Title: Mus musculus Kctd6 – BTB/POZ domain-containing protein KCTD6

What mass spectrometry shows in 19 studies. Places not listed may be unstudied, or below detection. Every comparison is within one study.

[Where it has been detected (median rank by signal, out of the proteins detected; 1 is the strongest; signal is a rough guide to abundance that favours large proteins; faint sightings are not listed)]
hippocampus	#3800 of 7000 (6 studies, 2100 to 4600)
brain	#3800 of 6000 (5 studies, 2300 to 6100)
splenic red pulp macrophages	#4300 of 6400 (1 study)
hippocampal neurons	#4900 of 8000 (1 study)
cerebral cortex	#4700 of 7100 (4 studies, 4300 to 5700)
striatum	#5900 of 8800 (1 study)
MIN6 cells	#5800 of 8300 (1 study)
primary neurons	#6300 of 9200 (1 study)

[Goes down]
mouse embryonic stem cells (E14TG2a) differentiated towards epiblast-like cells; 48 h of epiblast-like cell induction vs untreated: quantified only in 0 min (n=4)
mouse embryonic stem cells (E14TG2a) differentiated towards epiblast-like cells; 72 h of epiblast-like cell induction vs untreated: quantified only in 0 min (n=4)